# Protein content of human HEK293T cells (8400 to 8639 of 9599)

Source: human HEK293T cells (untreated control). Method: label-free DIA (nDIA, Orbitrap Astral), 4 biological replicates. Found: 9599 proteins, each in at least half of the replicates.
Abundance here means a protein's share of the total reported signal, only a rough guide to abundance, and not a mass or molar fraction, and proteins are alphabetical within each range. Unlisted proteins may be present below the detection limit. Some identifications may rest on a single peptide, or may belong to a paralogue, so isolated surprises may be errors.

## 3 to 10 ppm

| symbol | name |
| --- | --- |
| ABCA3 | Phospholipid-transporting ATPase ABCA3 |
| ABCD1 | ATP-binding cassette sub-family D member 1 |
| ACAP3 | Arf-GAP with coiled-coil, ANK repeat and PH domain-containing protein 3 |
| ADAMTSL4 | ADAMTS-like protein 4 |
| AGO4 | Protein argonaute-4 |
| ALX1 | ALX homeobox protein 1 |
| ANKRD36C | Ankyrin repeat domain-containing protein 36C |
| ANKRD63 | Ankyrin repeat domain-containing protein 63 |
| APBA1 | Amyloid-beta A4 precursor protein-binding family A member 1 |
| B3GALNT2 | UDP-GalNAc:beta-1,3-N-acetylgalactosaminyltransferase 2 |
| BMPR2 | Bone morphogenetic protein receptor type-2 |
| C2CD2L | Phospholipid transfer protein C2CD2L |
| CAV2 | Caveolin-2 |
| CCDC82 | Coiled-coil domain-containing protein 82 |
| CDIN1 | CDAN1-interacting nuclease 1 |
| CEP57 | Centrosomal protein of 57 kDa |
| CINP | Cyclin-dependent kinase 2-interacting protein |
| CLDN12 | Claudin-12 |
| COL26A1 | Collagen alpha-1(XXVI) chain |
| CPEB1 | Cytoplasmic polyadenylation element-binding protein 1 |
| CREB5 | Cyclic AMP-responsive element-binding protein 5 |
| CRIPT | Cysteine-rich PDZ-binding protein |
| DAPK1 | Death-associated protein kinase 1 |
| DENND5A | DENN domain-containing protein 5A |
| DEPDC1 | DEP domain-containing protein 1A |
| DIXDC1 | Dixin |
| EEF2KMT | Protein-lysine N-methyltransferase EEF2KMT |
| EFCAB2 | Dynein regulatory complex protein 8 |
| EFNA5 | Ephrin-A5 |
| EFR3B | Protein EFR3 homolog B |
| EPHA4 | Ephrin type-A receptor 4 |
| ETV3 | ETS translocation variant 3 |
| FAM117A | Protein FAM117A |
| FBXW2 | F-box/WD repeat-containing protein 2 |
| FBXW8 | F-box/WD repeat-containing protein 8 |
| FGF2 | Fibroblast growth factor 2 |
| FMO5 | Flavin-containing monooxygenase 5 |
| FUT4 | Alpha-(1,3)-fucosyltransferase 4 |
| GAL | Galanin peptides |
| GALNT12 | Polypeptide N-acetylgalactosaminyltransferase 12 |
| GGNBP2 | Gametogenetin-binding protein 2 |
| GUCY1B1 | Guanylate cyclase soluble subunit beta-1 |
| HOXB8 | Homeobox protein Hox-B8 |
| HTD2 | Hydroxyacyl-thioester dehydratase type 2, mitochondrial |
| ING1 | Inhibitor of growth protein 1 |
| JARID2 | Protein Jumonji |
| KMT5C | Histone-lysine N-methyltransferase KMT5C |
| KRT5 | Keratin, type II cytoskeletal 5 |
| LRP4 | Low-density lipoprotein receptor-related protein 4 |
| LTBP4 | Latent-transforming growth factor beta-binding protein 4 |
| MBNL3 | Muscleblind-like protein 3 |
| MCPH1 | Microcephalin |
| MCRIP2 | MAPK regulated corepressor interacting protein 2 |
| METTL21A | Protein N-lysine methyltransferase METTL21A |
| MEX3B | RNA-binding protein MEX3B |
| MSANTD3 | Myb/SANT-like DNA-binding domain-containing protein 3 |
| MTMR7 | Phosphatidylinositol-3-phosphate phosphatase MTMR7 |
| NLGN1 | Neuroligin-1 |
| NPRL2 | GATOR1 complex protein NPRL2 |
| OGG1 | N-glycosylase/DNA lyase |
| PAX3 | Paired box protein Pax-3 |
| PDP2 | [Pyruvate dehydrogenase [acetyl-transferring]]-phosphatase 2, mitochondrial |
| PET117 | Protein PET117 homolog, mitochondrial |
| PHLPP1 | PH domain leucine-rich repeat-containing protein phosphatase 1 |
| PHLPP2 | PH domain leucine-rich repeat-containing protein phosphatase 2 |
| PLEKHA8 | Pleckstrin homology domain-containing family A member 8 |
| PLTP | Phospholipid transfer protein |
| PNMA8A | Paraneoplastic antigen-like protein 8A |
| POLI | DNA polymerase iota |
| PPP2R3C | Serine/threonine-protein phosphatase 2A regulatory subunit B'' subunit gamma |
| PRKX | cAMP-dependent protein kinase catalytic subunit PRKX |
| PSD3 | PH and SEC7 domain-containing protein 3 |
| RAP1GAP2 | Rap1 GTPase-activating protein 2 |
| RASSF7 | Ras association domain-containing protein 7 |
| RCOR2 | REST corepressor 2 |
| RELL1 | RELT-like protein 1 |
| RNF167 | E3 ubiquitin-protein ligase RNF167 |
| RNF34 | E3 ubiquitin-protein ligase RNF34 |
| RUSC2 | AP-4 complex accessory subunit RUSC2 |
| SAMD11 | Sterile alpha motif domain-containing protein 11 |
| SERAC1 | Protein SERAC1 |
| SETD5 | Histone-lysine N-methyltransferase SETD5 |
| SIAH1 | E3 ubiquitin-protein ligase SIAH1 |
| SIPA1L2 | Signal-induced proliferation-associated 1-like protein 2 |
| SNAPC3 | snRNA-activating protein complex subunit 3 |
| SNX16 | Sorting nexin-16 |
| SOWAHA | Ankyrin repeat domain-containing protein SOWAHA |
| SPRY1 | Protein sprouty homolog 1 |
| ST3GAL2 | CMP-N-acetylneuraminate-beta-galactosamide-alpha-2,3-sialyltransferase 2 |
| STON2 | Stonin-2 |
| TBC1D32 | Protein broad-minded |
| TBCCD1 | TBCC domain-containing protein 1 |
| TBL1Y | F-box-like/WD repeat-containing protein TBL1Y |
| TDRD15 | Tudor domain-containing protein 15 |
| TMEM161B | Transmembrane protein 161B |
| TMEM39B | Transmembrane protein 39B |
| TPGS1 | Tubulin polyglutamylase complex subunit 1 |
| TPST1 | Protein-tyrosine sulfotransferase 1 |
| TRO | Trophinin |
| UBXN2A | UBX domain-containing protein 2A |
| UPF3A | Regulator of nonsense transcripts 3A |
| WASHC2C | WASH complex subunit 2C |
| WDFY2 | WD repeat and FYVE domain-containing protein 2 |
| ZFYVE21 | Zinc finger FYVE domain-containing protein 21 |
| ZHX1-C8orf76 | Zinc fingers and homeoboxes protein 1, isoform 2 |
| ZNF114 | Zinc finger protein 114 |
| ZNF280D | Zinc finger protein 280D |
| ZNF57 | Zinc finger protein 57 |
| ZNF738 | Zinc finger protein 738 |
| ZUP1 | Zinc finger-containing ubiquitin peptidase 1 |

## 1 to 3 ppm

| symbol | protein |
| --- | --- |
| ABHD4 | (Lyso)-N-acylphosphatidylethanolamine lipase |
| ACVR1B | Activin receptor type-1B |
| AKAP5 | A-kinase anchor protein 5 |
| ARHGAP44 | Rho GTPase-activating protein 44 |
| ARL16 | ADP-ribosylation factor-like protein 16 |
| ASB1 | Ankyrin repeat and SOCS box protein 1 |
| AZI2 | 5-azacytidine-induced protein 2 |
| BLZF1 | Golgin-45 |
| BMAL1 | Basic helix-loop-helix ARNT-like protein 1 |
| BTBD8 | BTB/POZ domain-containing protein 8 |
| C3orf33 | Protein C3orf33 |
| C9orf40 | Uncharacterized protein C9orf40 |
| CASP8AP2 | CASP8-associated protein 2 |
| CBY1 | Protein chibby homolog 1 |
| CCDC66 | Coiled-coil domain-containing protein 66 |
| CDK14 | Cyclin-dependent kinase 14 |
| CEP72 | Centrosomal protein of 72 kDa |
| CFAP45 | Cilia- and flagella-associated protein 45 |
| CHN1 | N-chimaerin |
| CTC1 | CST complex subunit CTC1 |
| DCAF8L2 | DDB1- and CUL4-associated factor 8-like protein 2 |
| DEF8 | Differentially expressed in FDCP 8 homolog |
| DMTF1 | Cyclin-D-binding Myb-like transcription factor 1 |
| E2F3 | Transcription factor E2F3 |
| EFCAB14 | EF-hand calcium-binding domain-containing protein 14 |
| EIF2AK1 | Eukaryotic translation initiation factor 2-alpha kinase 1 |
| ENTPD7 | Ectonucleoside triphosphate diphosphohydrolase 7 |
| EPHX4 | Epoxide hydrolase 4 |
| FAM86B2/FAM86B1 | Putative protein N-methyltransferase FAM86B2 |
| FAN1 | Fanconi-associated nuclease 1 |
| FANCM | Fanconi anemia group M protein |
| FBLN1 | Fibulin-1 |
| FEM1C | Protein fem-1 homolog C |
| FGFR4 | Fibroblast growth factor receptor 4 |
| FKBP1B | Peptidyl-prolyl cis-trans isomerase FKBP1B |
| FOXJ2 | Forkhead box protein J2 |
| FUOM | Fucose mutarotase |
| GALNT14 | Polypeptide N-acetylgalactosaminyltransferase 14 |
| GLI4 | Zinc finger protein GLI4 |
| GRK5 | G protein-coupled receptor kinase 5 |
| HMGCR | 3-hydroxy-3-methylglutaryl-coenzyme A reductase |
| HMGN4 | High mobility group nucleosome-binding domain-containing protein 4 |
| HOXA5 | Homeobox protein Hox-A5 |
| HSF2 | Heat shock factor protein 2 |
| HTRA3 | Serine protease HTRA3 |
| HYKK | Hydroxylysine kinase |
| IFIH1 | Interferon-induced helicase C domain-containing protein 1 |
| IL6ST | Interleukin-6 receptor subunit beta |
| INO80B | INO80 complex subunit B |
| ITPKA | Inositol-trisphosphate 3-kinase A |
| KIZ | Centrosomal protein kizuna |
| KLF12 | Krueppel-like factor 12 |
| KLHL15 | Kelch-like protein 15 |
| KRBA1 | Protein KRBA1 |
| LPAR1 | Lysophosphatidic acid receptor 1 |
| LYSMD3 | LysM and putative peptidoglycan-binding domain-containing protein 3 |
| MAB21L2 | Protein mab-21-like 2 |
| METTL6 | tRNA N(3)-cytidine methyltransferase METTL6 |
| MREG | Melanoregulin |
| NDST2 | Bifunctional heparan sulfate N-deacetylase/N-sulfotransferase 2 |
| NHLRC3 | NHL repeat-containing protein 3 |
| PAOX | Peroxisomal N(1)-acetyl-spermine/spermidine oxidase |
| PARD3B | Partitioning defective 3 homolog B |
| PGAP6 | Post-GPI attachment to proteins factor 6 |
| PIGA | Phosphatidylinositol N-acetylglucosaminyltransferase subunit A |
| PIGM | GPI alpha-1,4-mannosyltransferase I, catalytic subunit |
| PIP4P2 | Type 2 phosphatidylinositol 4,5-bisphosphate 4-phosphatase |
| PITX2 | Pituitary homeobox 2 |
| PLK4 | Serine/threonine-protein kinase PLK4 |
| PPTC7 | Protein phosphatase PTC7 homolog |
| PRDM6 | Putative histone-lysine N-methyltransferase PRDM6 |
| PRELID1 | PRELI domain-containing protein 1, mitochondrial |
| PRELID3B | PRELI domain containing protein 3B |
| PSEN2 | Presenilin-2 |
| RAMACL | RNA guanine-N7 methyltransferase-activating subunit-like protein |
| RBM48 | RNA-binding protein 48 |
| RCBTB1 | RCC1 and BTB domain-containing protein 1 |
| RFX2 | DNA-binding protein RFX2 |
| RND3 | Rho-related GTP-binding protein RhoE |
| RNF216 | E3 ubiquitin-protein ligase RNF216 |
| RNF6 | E3 ubiquitin-protein ligase RNF6 |
| ROR1 | Inactive tyrosine-protein kinase transmembrane receptor ROR1 |
| RTL10 | Protein Bop |
| SDCCAG8 | Serologically defined colon cancer antigen 8 |
| SETD6 | N-lysine methyltransferase SETD6 |
| SHQ1 | Protein SHQ1 homolog |
| SIRPA | Tyrosine-protein phosphatase non-receptor type substrate 1 |
| SLC12A5 | Solute carrier family 12 member 5 |
| SLC12A6 | Solute carrier family 12 member 6 |
| SLC23A2 | Solute carrier family 23 member 2 |
| SLC35A1 | CMP-sialic acid transporter |
| SLC36A1 | Proton-coupled amino acid transporter 1 |
| SLC47A1 | Multidrug and toxin extrusion protein 1 |
| SLC4A8 | Electroneutral sodium bicarbonate exchanger 1 |
| SMIM1 | Small integral membrane protein 1 |
| SNAPC5 | snRNA-activating protein complex subunit 5 |
| SNX10 | Sorting nexin-10 |
| SNX19 | Sorting nexin-19 |
| SS18L1 | Calcium-responsive transactivator |
| STXBP5L | Syntaxin-binding protein 5-like |
| SYDE2 | Rho GTPase-activating protein SYDE2 |
| SYN2 | Synapsin-2 |
| SYP | Synaptophysin |
| SYS1 | Protein SYS1 homolog |
| TAF11 | Transcription initiation factor TFIID subunit 11 |
| TCAIM | T-cell activation inhibitor, mitochondrial |
| TMEM17 | Transmembrane protein 17 |
| TP73 | Tumor protein p73 |
| TRAF3IP2 | E3 ubiquitin ligase TRAF3IP2 |
| TRAF5 | TNF receptor-associated factor 5 |
| TRIM8 | E3 ubiquitin-protein ligase TRIM8 |
| TYRO3 | Tyrosine-protein kinase receptor TYRO3 |
| UBE2F | NEDD8-conjugating enzyme UBE2F |
| UBL3 | Ubiquitin-like protein 3 |
| USP43 | Ubiquitin carboxyl-terminal hydrolase 43 |
| VCPKMT | Protein N-lysine methyltransferase METTL21D |
| ZBTB17 | Zinc finger and BTB domain-containing protein 17 |
| ZBTB7B | Zinc finger and BTB domain-containing protein 7B |
| ZFP41 | Zinc finger protein 41 homolog |
| ZKSCAN3 | Zinc finger protein with KRAB and SCAN domains 3 |
| ZMYND19 | Zinc finger MYND domain-containing protein 19 |
| ZNF227 | Zinc finger protein 227 |
| ZNF250 | Zinc finger protein 250 |
| ZNF280B | Zinc finger protein 280B |
| ZNF518A | Zinc finger protein 518A |
| ZNF564 | Zinc finger protein 564 |
| ZNF669 | Zinc finger protein 669 |
| ZNF7 | Zinc finger protein 7 |
| ZNF783 | Zinc finger protein 783 |
| ZSCAN2 | Zinc finger and SCAN domain-containing protein 2 |